Title: LIN7C (Protein lin-7 homolog C) in Gallus gallus

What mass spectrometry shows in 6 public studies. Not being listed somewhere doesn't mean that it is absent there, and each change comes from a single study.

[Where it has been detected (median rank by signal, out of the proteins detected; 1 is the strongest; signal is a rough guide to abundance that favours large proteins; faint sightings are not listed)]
- brain: no. 680 of 6300 (1 study)
- skeletal muscle: no. 620 of 1000 (1 study)
- liver: no. 1100 of 3300 (2 studies, 720 to 1500)
- midbrain: no. 1700 of 5800 (1 study)
- DF-1 cells (Gallus gallus with Infectious bursal disease virus): no. 1700 of 2900 (1 study)
- DF-1 cells: no. 1900 of 2800 (1 study)
- bursa of Fabricius (Gallus gallus with Reticuloendotheliosis virus): no. 3500 of 5600 (1 study)